## SPRR1A (Cornifin-A), Homo sapiens

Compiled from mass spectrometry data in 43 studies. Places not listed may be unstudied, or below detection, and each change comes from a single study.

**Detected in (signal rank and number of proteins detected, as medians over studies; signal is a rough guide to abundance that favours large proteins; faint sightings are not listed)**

  epidermis of skin equivalent — #46 of 3700 (1 study)
  saliva (microbial community with Homo sapiens) — #68 of 1400 (1 study)
  esophagus — #94 of 2100 (3 studies, 74 to 180)
  skin organoid epidermis — #180 of 7100 (1 study)
  epidermis — #150 of 1400 (2 studies, 5 to 290)
  cervix — #92 of 460 (1 study)
  saliva — #130 of 740 (13 studies, middle half 49 to 170)
  oral squamous cell carcinoma — #410 of 4600 (1 study)
  tumor interstitial fluid — #320 of 2200 (1 study)
  tonsil — #500 of 3600 (2 studies, 330 to 660)
  head and neck squamous cell carcinoma tumor — #830 of 9200 (1 study)
  dental plaque (microbial community with Homo sapiens) — #460 of 2500 (1 study)
  esophageal epithelium — #480 of 2500 (1 study)
  gingiva — #400 of 1400 (1 study)
  epidermal keratinocytes — #360 of 1200 (1 study)
  sputum — #560 of 2200 (2 studies, 120 to 1000)
  gingival crevicular fluid — #400 of 880 (1 study)
  oral squamous cell carcinoma tissue — #560 of 1700 (1 study)
  HaCaT cells (Homo sapiens with Human alphaherpesvirus 1) — #1500 of 5800 (1 study)
  anus — #1000 of 2600 (1 study)
  HaCaT cells — #1600 of 5800 (3 studies, 1100 to 2600)
  ocular surface — #820 of 1600 (1 study)
  N/TERT-1 keratinocytes — #2100 of 6900 (1 study)
  melanoma — #2600 of 4800 (1 study)
  skin — #3100 of 4800 (1 study)

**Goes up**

  7 days after wounding vs 1 day after wounding — full-thickness skin biopsies from leg wounds of healthy older adults — 1.9× (n=14)

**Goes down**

  active eosinophilic esophagitis vs controls without active disease — esophageal biopsies from people — 2.5× (n=15)

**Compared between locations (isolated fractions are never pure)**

  cultured fibroblasts vs cultured keratinocytes — Homo sapiens — quantified only in keratinocytes (n=5)